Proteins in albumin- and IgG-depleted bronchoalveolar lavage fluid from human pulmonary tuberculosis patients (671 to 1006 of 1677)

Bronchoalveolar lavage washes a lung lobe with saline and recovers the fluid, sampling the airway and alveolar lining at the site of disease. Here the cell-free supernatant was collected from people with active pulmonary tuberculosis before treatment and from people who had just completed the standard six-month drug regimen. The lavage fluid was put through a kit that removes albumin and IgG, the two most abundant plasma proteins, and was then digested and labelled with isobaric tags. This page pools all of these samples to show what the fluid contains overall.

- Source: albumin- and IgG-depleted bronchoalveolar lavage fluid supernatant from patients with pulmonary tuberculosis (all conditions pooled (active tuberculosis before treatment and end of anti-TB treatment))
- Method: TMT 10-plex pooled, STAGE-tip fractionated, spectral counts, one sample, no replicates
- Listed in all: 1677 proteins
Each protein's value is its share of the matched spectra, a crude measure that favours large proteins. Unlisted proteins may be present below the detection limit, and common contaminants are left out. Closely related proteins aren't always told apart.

671. CD63 – CD63 antigen [P08962] — 0.031%
672. IL6ST – Interleukin-6 receptor subunit beta [P40189] — 0.031%
673. CYCS – Cytochrome c [P99999] — 0.031%
674. NAP1L4 – Nucleosome assembly protein 1-like 4 [Q99733] — 0.031%
675. SH3BGRL – Adapter SH3BGRL [O75368] — 0.031%
676. RAB2A – Ras-related protein Rab-2A [P61019] — 0.031%
677. SLC44A4 – Choline transporter-like protein 4 [Q53GD3] — 0.031%
678. RAN – GTP-binding nuclear protein Ran [P62826] — 0.031%
679. PEBP4 – Phosphatidylethanolamine-binding protein 4 [Q96S96] — 0.031%
680. RPL10A – Large ribosomal subunit protein uL1 [P62906] — 0.031%
681. IGKV3D-11 – Immunoglobulin kappa variable 3D-11 [A0A0A0MRZ8] — 0.031%
682. IMPA1 – Inositol monophosphatase 1 [P29218] — 0.031%
683. IGKV3D-20 – Immunoglobulin kappa variable 3D-20 [A0A0C4DH25] — 0.031%
684. DARS1 – Aspartate--tRNA ligase, cytoplasmic [P14868] — 0.031%
685. PAK2 – Serine/threonine-protein kinase PAK 2 [Q13177] — 0.031%
686. CCT7 – T-complex protein 1 subunit eta [Q99832] — 0.031%
687. NAPA – Alpha-soluble NSF attachment protein [P54920] — 0.031%
688. PYGB – Glycogen phosphorylase, brain form [P11216] — 0.031%
689. SLC4A1 – Band 3 anion transport protein [P02730] — 0.031%
690. GNAQ – Guanine nucleotide-binding protein G(q) subunit alpha [P50148] — 0.031%
691. TMC5 – Transmembrane channel-like protein 5 [Q6UXY8] — 0.031%
692. TMOD3 – Tropomodulin-3 [Q9NYL9] — 0.031%
693. TES – Testin [Q9UGI8] — 0.031%
694. VAT1 – Synaptic vesicle membrane protein VAT-1 homolog [Q99536] — 0.031%
695. TSN – Translin [Q15631] — 0.031%
696. SEPTIN11 – Septin-11 [Q9NVA2] — 0.031%
697. GFPT1 – Glutamine--fructose-6-phosphate aminotransferase [isomerizing] 1 [Q06210] — 0.031%
698. DSTN – Destrin [P60981] — 0.031%
699. RAB14 – Ras-related protein Rab-14 [P61106] — 0.031%
700. CLEC3B – Tetranectin [P05452] — 0.031%
701. MNDA – Myeloid cell nuclear differentiation antigen [P41218] — 0.031%
702. ERAP1 – Endoplasmic reticulum aminopeptidase 1 [Q9NZ08] — 0.031%
703. USP15 – Ubiquitin carboxyl-terminal hydrolase 15 [Q9Y4E8] — 0.031%
704. EIF3A – Eukaryotic translation initiation factor 3 subunit A [Q14152] — 0.031%
705. AGL – Glycogen debranching enzyme [P35573] — 0.031%
706. USP14 – Ubiquitin carboxyl-terminal hydrolase 14 [P54578] — 0.031%
707. SERPINA4 – Kallistatin [P29622] — 0.031%
708. FSTL1 – Follistatin-related protein 1 [Q12841] — 0.031%
709. MYOF – Myoferlin [Q9NZM1] — 0.031%
710. OLA1 – Obg-like ATPase 1 [Q9NTK5] — 0.031%
711. SEC24C – Protein transport protein Sec24C [P53992] — 0.031%
712. IQGAP2 – Ras GTPase-activating-like protein IQGAP2 [Q13576] — 0.031%
713. ACLY – ATP-citrate synthase [P53396] — 0.031%
714. PFKP – ATP-dependent 6-phosphofructokinase, platelet type [Q01813] — 0.031%
715. IST1 – IST1 homolog [P53990] — 0.028%
716. CARS1 – Cysteine--tRNA ligase, cytoplasmic [P49589] — 0.028%
717. NT5DC1 – 5'-nucleotidase domain-containing protein 1 [Q5TFE4] — 0.028%
718. TPP2 – Tripeptidyl-peptidase 2 [P29144] — 0.028%
719. RPL18 – Large ribosomal subunit protein eL18 [Q07020] — 0.028%
720. DCUN1D1 – DCN1-like protein 1 [Q96GG9] — 0.028%
721. ARF1 – ADP-ribosylation factor 1 [P84077] — 0.028%
722. SKP1 – S-phase kinase-associated protein 1 [P63208] — 0.028%
723. GMDS – GDP-mannose 4,6 dehydratase [O60547] — 0.028%
724. GSTT1 – Glutathione S-transferase theta-1 [P30711] — 0.028%
725. ITGAL – Integrin alpha-L [P20701] — 0.028%
726. GNAS – Guanine nucleotide-binding protein G(s) subunit alpha isoforms short [P63092] — 0.028%
727. PTPRJ – Receptor-type tyrosine-protein phosphatase eta [Q12913] — 0.028%
728. CSE1L – Exportin-2 [P55060] — 0.028%
729. BCHE – Cholinesterase [P06276] — 0.028%
730. UFC1 – Ubiquitin-fold modifier-conjugating enzyme 1 [Q9Y3C8] — 0.028%
731. EHD4 – EH domain-containing protein 4 [Q9H223] — 0.028%
732. GMPR2 – GMP reductase 2 [Q9P2T1] — 0.028%
733. CD59 – CD59 glycoprotein [P13987] — 0.028%
734. LYN – Tyrosine-protein kinase Lyn [P07948] — 0.028%
735. GPX1 – Glutathione peroxidase 1 [P07203] — 0.028%
736. NACA – Nascent polypeptide-associated complex subunit alpha [Q13765] — 0.028%
737. CRISP3 – Cysteine-rich secretory protein 3 [P54108] — 0.028%
738. NIBAN1 – Protein Niban 1 [Q9BZQ8] — 0.028%
739. RANBP1 – Ran-specific GTPase-activating protein [P43487] — 0.028%
740. DDT – D-dopachrome decarboxylase [P30046] — 0.028%
741. NRP2 – Neuropilin-2 [O60462] — 0.028%
742. PPP6C – Serine/threonine-protein phosphatase 6 catalytic subunit [O00743] — 0.028%
743. EIF3CL – Eukaryotic translation initiation factor 3 subunit C-like protein [B5ME19] — 0.028%
744. CSK – Tyrosine-protein kinase CSK [P41240] — 0.028%
745. GALNT6 – Polypeptide N-acetylgalactosaminyltransferase 6 [Q8NCL4] — 0.028%
746. PSMD11 – 26S proteasome non-ATPase regulatory subunit 11 [O00231] — 0.028%
747. IPO7 – Importin-7 [O95373] — 0.028%
748. PPIB – Peptidyl-prolyl cis-trans isomerase B [P23284] — 0.028%
749. USP9X – Ubiquitin carboxyl-terminal hydrolase 9X [Q93008] — 0.028%
750. RAP1GDS1 – Rap1 GTPase-GDP dissociation stimulator 1 [P52306] — 0.028%
751. PODXL – Podocalyxin [O00592] — 0.028%
752. TNPO1 – Transportin-1 [Q92973] — 0.028%
753. CPM – Carboxypeptidase M [P14384] — 0.028%
754. CLINT1 – Clathrin interactor 1 [Q14677] — 0.028%
755. TMSB4X – Thymosin beta-4 [P62328] — 0.028%
756. DPEP2 – Dipeptidase 2 [Q9H4A9] — 0.028%
757. TIMP1 – Metalloproteinase inhibitor 1 [P01033] — 0.028%
758. ITGAX – Integrin alpha-X [P20702] — 0.028%
759. IGHV3-49 – Immunoglobulin heavy variable 3-49 [A0A0A0MS15] — 0.028%
760. UPP1 – Uridine phosphorylase 1 [Q16831] — 0.028%
761. IPO5 – Importin-5 [O00410] — 0.028%
762. CYBB – NADPH oxidase 2 [P04839] — 0.028%
763. PDIA6 – Protein disulfide-isomerase A6 [Q15084] — 0.028%
764. TSPAN1 – Tetraspanin-1 [O60635] — 0.028%
765. MIF – Macrophage migration inhibitory factor [P14174] — 0.028%
766. LZTFL1 – Leucine zipper transcription factor-like protein 1 [Q9NQ48] — 0.028%
767. SCPEP1 – Retinoid-inducible serine carboxypeptidase [Q9HB40] — 0.028%
768. MAT2B – Methionine adenosyltransferase 2 subunit beta [Q9NZL9] — 0.028%
769. NRDC – Nardilysin [O43847] — 0.028%
770. PAFAH1B1 – Platelet-activating factor acetylhydrolase IB subunit beta [P43034] — 0.028%
771. CTTN – Src substrate cortactin [Q14247] — 0.028%
772. MPST – 3-mercaptopyruvate sulfurtransferase [P25325] — 0.028%
773. C16orf89 – UPF0764 protein C16orf89 [Q6UX73] — 0.028%
774. CLIC2 – Chloride intracellular channel protein 2 [O15247] — 0.028%
775. GCA – Grancalcin [P28676] — 0.028%
776. PLIN3 – Perilipin-3 [O60664] — 0.028%
777. LSR – Lipolysis-stimulated lipoprotein receptor [Q86X29] — 0.028%
778. HNRNPA2B1 – Heterogeneous nuclear ribonucleoproteins A2/B1 [P22626] — 0.028%
779. SLC3A2 – Amino acid transporter heavy chain SLC3A2 [P08195] — 0.026%
780. RPL8 – Large ribosomal subunit protein uL2 [P62917] — 0.026%
781. RPL11 – Large ribosomal subunit protein uL5 [P62913] — 0.026%
782. PRKACA – cAMP-dependent protein kinase catalytic subunit alpha [P17612] — 0.026%
783. MARCKS – Myristoylated alanine-rich C-kinase substrate [P29966] — 0.026%
784. BPIFA1 – BPI fold-containing family A member 1 [Q9NP55] — 0.026%
785. RSPH1 – Radial spoke head 1 homolog [Q8WYR4] — 0.026%
786. STEAP4 – Metalloreductase STEAP4 [Q687X5] — 0.026%
787. PYCARD – Apoptosis-associated speck-like protein containing a CARD [Q9ULZ3] — 0.026%
788. B2M – Beta-2-microglobulin [P61769] — 0.026%
789. IGHV1-2 – Immunoglobulin heavy variable 1-2 [P23083] — 0.026%
790. AQP5 – Aquaporin-5 [P55064] — 0.026%
791. ELANE – Neutrophil elastase [P08246] — 0.026%
792. HSPA9 – Stress-70 protein, mitochondrial [P38646] — 0.026%
793. EIF4G2 – Eukaryotic translation initiation factor 4 gamma 2 [P78344] — 0.026%
794. VPS29 – Vacuolar protein sorting-associated protein 29 [Q9UBQ0] — 0.026%
795. VPS26B – Vacuolar protein sorting-associated protein 26B [Q4G0F5] — 0.026%
796. FCGR3A – Low affinity immunoglobulin gamma Fc region receptor III-A [P08637] — 0.026%
797. LXN – Latexin [Q9BS40] — 0.026%
798. DENND4C – DENN domain-containing protein 4C [Q5VZ89] — 0.026%
799. GIMAP4 – GTPase IMAP family member 4 [Q9NUV9] — 0.026%
800. GBE1 – 1,4-alpha-glucan-branching enzyme [Q04446] — 0.026%
801. IGF2R – Cation-independent mannose-6-phosphate receptor [P11717] — 0.026%
802. APOM – Apolipoprotein M [O95445] — 0.026%
803. TNC – Tenascin [P24821] — 0.026%
804. GMFG – Glia maturation factor gamma [O60234] — 0.026%
805. APEX1 – DNA repair nuclease/redox regulator APEX1 [P27695] — 0.026%
806. STAT3 – Signal transducer and activator of transcription 3 [P40763] — 0.026%
807. STK24 – Serine/threonine-protein kinase 24 [Q9Y6E0] — 0.026%
808. CAPNS1 – Calpain small subunit 1 [P04632] — 0.026%
809. CRP – C-reactive protein [P02741] — 0.026%
810. SOD3 – Extracellular superoxide dismutase [Cu-Zn] [P08294] — 0.026%
811. EIF3J – Eukaryotic translation initiation factor 3 subunit J [O75822] — 0.026%
812. GLIPR2 – Golgi-associated plant pathogenesis-related protein 1 [Q9H4G4] — 0.026%
813. PTMS – Parathymosin [P20962] — 0.026%
814. GARS1 – Glycine--tRNA ligase [P41250] — 0.026%
815. SERPINB8 – Serpin B8 [P50452] — 0.026%
816. GSTM3 – Glutathione S-transferase Mu 3 [P21266] — 0.026%
817. GGCT – Gamma-glutamylcyclotransferase [O75223] — 0.026%
818. S100A12 – Protein S100-A12 [P80511] — 0.026%
819. UBA7 – Ubiquitin-like modifier-activating enzyme 7 [P41226] — 0.026%
820. DEFA3 – Neutrophil defensin 3 [P59666] — 0.026%
821. ENO2 – Gamma-enolase [P09104] — 0.026%
822. GGT1 – Glutathione hydrolase 1 proenzyme [P19440] — 0.026%
823. SPARCL1 – SPARC-like protein 1 [Q14515] — 0.026%
824. NIT1 – Deaminated glutathione amidase [Q86X76] — 0.026%
825. ANXA8 – Annexin A8 [P13928] — 0.026%
826. CYGB – Cytoglobin [Q8WWM9] — 0.026%
827. PABPC1 – Polyadenylate-binding protein 1 [P11940] — 0.026%
828. KRT7 – Keratin, type II cytoskeletal 7 [P08729] — 0.026%
829. RPL26 – Large ribosomal subunit protein uL24 [P61254] — 0.026%
830. RPS5 – Small ribosomal subunit protein uS7 [P46782] — 0.026%
831. PPP3CA – Protein phosphatase 3 catalytic subunit alpha [Q08209] — 0.026%
832. AHSA1 – Activator of 90 kDa heat shock protein ATPase homolog 1 [O95433] — 0.026%
833. IFI35 – Interferon-induced 35 kDa protein [P80217] — 0.026%
834. NIBAN2 – Protein Niban 2 [Q96TA1] — 0.026%
835. XPO7 – Exportin-7 [Q9UIA9] — 0.026%
836. TOM1 – Target of Myb1 membrane trafficking protein [O60784] — 0.026%
837. VASP – Vasodilator-stimulated phosphoprotein [P50552] — 0.026%
838. GPCPD1 – Glycerophosphocholine phosphodiesterase GPCPD1 [Q9NPB8] — 0.026%
839. TGOLN2 – Trans-Golgi network integral membrane protein 2 [O43493] — 0.026%
840. TBCA – Tubulin-specific chaperone A [O75347] — 0.026%
841. RPLP0 – Large ribosomal subunit protein uL10 [P05388] — 0.026%
842. APOL1 – Apolipoprotein L1 [O14791] — 0.026%
843. BZW1 – eIF5-mimic protein 2 [Q7L1Q6] — 0.023%
844. GALNS – N-acetylgalactosamine-6-sulfatase [P34059] — 0.023%
845. NSFL1C – NSFL1 cofactor p47 [Q9UNZ2] — 0.023%
846. EIF5 – Eukaryotic translation initiation factor 5 [P55010] — 0.023%
847. PIR – Pirin [O00625] — 0.023%
848. LGALS9 – Galectin-9 [O00182] — 0.023%
849. APRT – Adenine phosphoribosyltransferase [P07741] — 0.023%
850. FAH – Fumarylacetoacetase [P16930] — 0.023%
851. GLRX – Glutaredoxin-1 [P35754] — 0.023%
852. PCBP1 – Poly(rC)-binding protein 1 [Q15365] — 0.023%
853. SNX6 – Sorting nexin-6 [Q9UNH7] — 0.023%
854. EIF3E – Eukaryotic translation initiation factor 3 subunit E [P60228] — 0.023%
855. COMP – Cartilage oligomeric matrix protein [P49747] — 0.023%
856. CPD – Carboxypeptidase D [O75976] — 0.023%
857. PSMC6 – 26S proteasome regulatory subunit 10B [P62333] — 0.023%
858. PTGR2 – Prostaglandin reductase 2 [Q8N8N7] — 0.023%
859. PMM2 – Phosphomannomutase 2 [O15305] — 0.023%
860. KLKB1 – Plasma kallikrein [P03952] — 0.023%
861. CANX – Calnexin [P27824] — 0.023%
862. SLK – STE20-like serine/threonine-protein kinase [Q9H2G2] — 0.023%
863. HNRNPH1 – Heterogeneous nuclear ribonucleoprotein H [P31943] — 0.023%
864. BROX – BRO1 domain-containing protein BROX [Q5VW32] — 0.023%
865. PARP4 – Protein mono-ADP-ribosyltransferase PARP4 [Q9UKK3] — 0.023%
866. OGFR – Opioid growth factor receptor [Q9NZT2] — 0.023%
867. PDLIM1 – PDZ and LIM domain protein 1 [O00151] — 0.023%
868. RRM2B – Ribonucleoside-diphosphate reductase subunit M2 B [Q7LG56] — 0.023%
869. SNX1 – Sorting nexin-1 [Q13596] — 0.023%
870. GPNMB – Transmembrane glycoprotein NMB [Q14956] — 0.023%
871. C1QC – Complement C1q subcomponent subunit C [P02747] — 0.023%
872. NAP1L1 – Nucleosome assembly protein 1-like 1 [P55209] — 0.023%
873. SFN – 14-3-3 protein sigma [P31947] — 0.023%
874. CRYL1 – Lambda-crystallin homolog [Q9Y2S2] — 0.023%
875. THOP1 – Thimet oligopeptidase [P52888] — 0.023%
876. SEC31A – Protein transport protein Sec31A [O94979] — 0.023%
877. TPD52L2 – Tumor protein D54 [O43399] — 0.023%
878. RAB5C – Ras-related protein Rab-5C [P51148] — 0.023%
879. RPL28 – Large ribosomal subunit protein eL28 [P46779] — 0.023%
880. SELL – L-selectin [P14151] — 0.023%
881. SEPTIN2 – Septin-2 [Q15019] — 0.023%
882. ADH1B – All-trans-retinol dehydrogenase [NAD(+)] ADH1B [P00325] — 0.023%
883. TXNDC5 – Thioredoxin domain-containing protein 5 [Q8NBS9] — 0.023%
884. RABGGTB – Geranylgeranyl transferase type-2 subunit beta [P53611] — 0.023%
885. CD47 – Leukocyte surface antigen CD47 [Q08722] — 0.023%
886. LMNA – Prelamin-A/C [P02545] — 0.023%
887. MTHFD1 – C-1-tetrahydrofolate synthase, cytoplasmic [P11586] — 0.023%
888. PTPN11 – Tyrosine-protein phosphatase non-receptor type 11 [Q06124] — 0.023%
889. LIPA – Lysosomal acid lipase/cholesteryl ester hydrolase [P38571] — 0.023%
890. SEC13 – Protein SEC13 homolog [P55735] — 0.023%
891. PON1 – Serum paraoxonase/arylesterase 1 [P27169] — 0.023%
892. MYO1C – Unconventional myosin-Ic [O00159] — 0.023%
893. PSMD12 – 26S proteasome non-ATPase regulatory subunit 12 [O00232] — 0.023%
894. SULT1A1 – Sulfotransferase 1A1 [P50225] — 0.023%
895. CEACAM5 – Cell adhesion molecule CEACAM5 [P06731] — 0.023%
896. HLA-B – HLA class I histocompatibility antigen, B alpha chain [P01889] — 0.023%
897. PSMB8 – Proteasome subunit beta type-8 [P28062] — 0.023%
898. MAPK1 – Mitogen-activated protein kinase 1 [P28482] — 0.023%
899. SERPINB10 – Serpin B10 [P48595] — 0.023%
900. SKAP2 – Src kinase-associated phosphoprotein 2 [O75563] — 0.023%
901. PLCB2 – 1-phosphatidylinositol 4,5-bisphosphate phosphodiesterase beta-2 [Q00722] — 0.023%
902. SLC15A2 – Solute carrier family 15 member 2 [Q16348] — 0.023%
903. CMPK1 – UMP-CMP kinase [P30085] — 0.023%
904. NIF3L1 – NIF3-like protein 1 [Q9GZT8] — 0.023%
905. PPP5C – Serine/threonine-protein phosphatase 5 [P53041] — 0.023%
906. FBXO6 – F-box only protein 6 [Q9NRD1] — 0.021%
907. IGHG2 – Immunoglobulin heavy constant gamma 2 [P01859] — 0.021%
908. HAGH – Hydroxyacylglutathione hydrolase, mitochondrial [Q16775] — 0.021%
909. STRAP – Serine-threonine kinase receptor-associated protein [Q9Y3F4] — 0.021%
910. PRMT1 – Protein arginine N-methyltransferase 1 [Q99873] — 0.021%
911. APOA2 – Apolipoprotein A-II [P02652] — 0.021%
912. SCRN1 – Secernin-1 [Q12765] — 0.021%
913. IGHV4-28 – Immunoglobulin heavy variable 4-28 [A0A0C4DH34] — 0.021%
914. IGLV3-9 – Immunoglobulin lambda variable 3-9 [A0A075B6K5] — 0.021%
915. CD82 – CD82 antigen [P27701] — 0.021%
916. IGKV2D-24 – Probable non-functional immunoglobulin kappa variable 2D-24 [A0A075B6R9] — 0.021%
917. S100P – Protein S100-P [P25815] — 0.021%
918. CAMP – Cathelicidin antimicrobial peptide [P49913] — 0.021%
919. CA6 – Carbonic anhydrase 6 [P23280] — 0.021%
920. COMT – Catechol O-methyltransferase [P21964] — 0.021%
921. CTSL – Procathepsin L [P07711] — 0.021%
922. AGR3 – Anterior gradient protein 3 [Q8TD06] — 0.021%
923. AKR1C3 – Aldo-keto reductase family 1 member C3 [P42330] — 0.021%
924. RETN – Resistin [Q9HD89] — 0.021%
925. LHPP – Phospholysine phosphohistidine inorganic pyrophosphate phosphatase [Q9H008] — 0.021%
926. ADPRS – ADP-ribosylhydrolase ARH3 [Q9NX46] — 0.021%
927. ATG3 – Ubiquitin-like-conjugating enzyme ATG3 [Q9NT62] — 0.021%
928. GPRC5C – G-protein coupled receptor family C group 5 member C [Q9NQ84] — 0.021%
929. MUC13 – Mucin-13 [Q9H3R2] — 0.021%
930. TBCB – Tubulin-folding cofactor B [Q99426] — 0.021%
931. HS1BP3 – HCLS1-binding protein 3 [Q53T59] — 0.021%
932. RPS6 – Small ribosomal subunit protein eS6 [P62753] — 0.021%
933. PSMC1 – 26S proteasome regulatory subunit 4 [P62191] — 0.021%
934. COPS2 – COP9 signalosome complex subunit 2 [P61201] — 0.021%
935. PSMD7 – 26S proteasome non-ATPase regulatory subunit 7 [P51665] — 0.021%
936. PLS1 – Plastin-1 [Q14651] — 0.021%
937. CNTN1 – Contactin-1 [Q12860] — 0.021%
938. F11R – Junctional adhesion molecule A [Q9Y624] — 0.021%
939. SARS1 – Serine--tRNA ligase, cytoplasmic [P49591] — 0.021%
940. COPG1 – Coatomer subunit gamma-1 [Q9Y678] — 0.021%
941. ELMO2 – Engulfment and cell motility protein 2 [Q96JJ3] — 0.021%
942. CRYM – Ketimine reductase mu-crystallin [Q14894] — 0.021%
943. GFUS – GDP-L-fucose synthase [Q13630] — 0.021%
944. VAC14 – Protein VAC14 homolog [Q08AM6] — 0.021%
945. NSF – Vesicle-fusing ATPase [P46459] — 0.021%
946. DCTN1 – Dynactin subunit 1 [Q14203] — 0.021%
947. MDH2 – Malate dehydrogenase, mitochondrial [P40926] — 0.021%
948. PGM3 – Phosphoacetylglucosamine mutase [O95394] — 0.021%
949. CFHR2 – Complement factor H-related protein 2 [P36980] — 0.021%
950. CASP1 – Caspase-1 [P29466] — 0.021%
951. GLRX3 – Glutaredoxin-3 [O76003] — 0.021%
952. SFTPD – Pulmonary surfactant-associated protein D [P35247] — 0.021%
953. FUCA2 – Plasma alpha-L-fucosidase [Q9BTY2] — 0.021%
954. MTAP – S-methyl-5'-thioadenosine phosphorylase [Q13126] — 0.021%
955. BIN2 – Bridging integrator 2 [Q9UBW5] — 0.021%
956. SAE1 – SUMO-activating enzyme subunit 1 [Q9UBE0] — 0.021%
957. SIAE – Sialate O-acetylesterase [Q9HAT2] — 0.021%
958. OSTF1 – Osteoclast-stimulating factor 1 [Q92882] — 0.021%
959. NAE1 – NEDD8-activating enzyme E1 regulatory subunit [Q13564] — 0.021%
960. PRPS1 – Ribose-phosphate pyrophosphokinase 1 [P60891] — 0.021%
961. RPL10 – Large ribosomal subunit protein uL16 [P27635] — 0.021%
962. ALOX5 – Polyunsaturated fatty acid 5-lipoxygenase [P09917] — 0.021%
963. ITGB1 – Integrin beta-1 [P05556] — 0.021%
964. SASH3 – SAM and SH3 domain-containing protein 3 [O75995] — 0.021%
965. APIP – Methylthioribulose-1-phosphate dehydratase [Q96GX9] — 0.021%
966. GALE – UDP-glucose 4-epimerase [Q14376] — 0.021%
967. UBXN1 – UBX domain-containing protein 1 [Q04323] — 0.021%
968. RAP1B – Ras-related protein Rap-1b [P61224] — 0.021%
969. PTPRE – Receptor-type tyrosine-protein phosphatase epsilon [P23469] — 0.021%
970. PCMT1 – Protein-L-isoaspartate(D-aspartate) O-methyltransferase [P22061] — 0.021%
971. ASS1 – Argininosuccinate synthase [P00966] — 0.021%
972. NCKAP1L – Nck-associated protein 1-like [P55160] — 0.021%
973. PRKCD – Protein kinase C delta type [Q05655] — 0.021%
974. DOCK2 – Dedicator of cytokinesis protein 2 [Q92608] — 0.021%
975. SPN – Leukosialin [P16150] — 0.021%
976. RAB7A – Ras-related protein Rab-7a [P51149] — 0.021%
977. DENR – Density-regulated protein [O43583] — 0.021%
978. LCAT – Phosphatidylcholine-sterol acyltransferase [P04180] — 0.021%
979. PSMD4 – 26S proteasome non-ATPase regulatory subunit 4 [P55036] — 0.021%
980. PLA2G15 – Lysosomal phospholipase A and acyltransferase [Q8NCC3] — 0.021%
981. RALB – Ras-related protein Ral-B [P11234] — 0.021%
982. UBR4 – E3 ubiquitin-protein ligase UBR4 [Q5T4S7] — 0.021%
983. RP2 – Protein XRP2 [O75695] — 0.021%
984. PSMC2 – 26S proteasome regulatory subunit 7 [P35998] — 0.018%
985. SPARC – SPARC [P09486] — 0.018%
986. ARFGEF1 – Brefeldin A-inhibited guanine nucleotide-exchange protein 1 [Q9Y6D6] — 0.018%
987. PSMA2 – Proteasome subunit alpha type-2 [P25787] — 0.018%
988. ARL3 – ADP-ribosylation factor-like protein 3 [P36405] — 0.018%
989. ATP6V0D1 – V-type proton ATPase subunit d 1 [P61421] — 0.018%
990. PAFAH1B2 – Platelet-activating factor acetylhydrolase IB subunit alpha2 [P68402] — 0.018%
991. FARSB – Phenylalanine--tRNA ligase beta subunit [Q9NSD9] — 0.018%
992. ABCA13 – ATP-binding cassette sub-family A member 13 [Q86UQ4] — 0.018%
993. EIF2S1 – Eukaryotic translation initiation factor 2 subunit 1 [P05198] — 0.018%
994. GSTM2 – Glutathione S-transferase Mu 2 [P28161] — 0.018%
995. CASP3 – Caspase-3 [P42574] — 0.018%
996. CAPZA2 – F-actin-capping protein subunit alpha-2 [P47755] — 0.018%
997. CEACAM6 – Cell adhesion molecule CEACAM6 [P40199] — 0.018%
998. ADGRE5 – Adhesion G protein-coupled receptor E5 [P48960] — 0.018%
999. EIF3M – Eukaryotic translation initiation factor 3 subunit M [Q7L2H7] — 0.018%
1000. RPL32 – Large ribosomal subunit protein eL32 [P62910] — 0.018%
1001. CSRP1 – Cysteine and glycine-rich protein 1 [P21291] — 0.018%
1002. CPNE1 – Copine-1 [Q99829] — 0.018%
1003. MYO1F – Unconventional myosin-If [O00160] — 0.018%
1004. PFAS – Phosphoribosylformylglycinamidine synthase [O15067] — 0.018%
1005. AP1M1 – AP-1 complex subunit mu-1 [Q9BXS5] — 0.018%
1006. PSMC4 – 26S proteasome regulatory subunit 6B [P43686] — 0.018%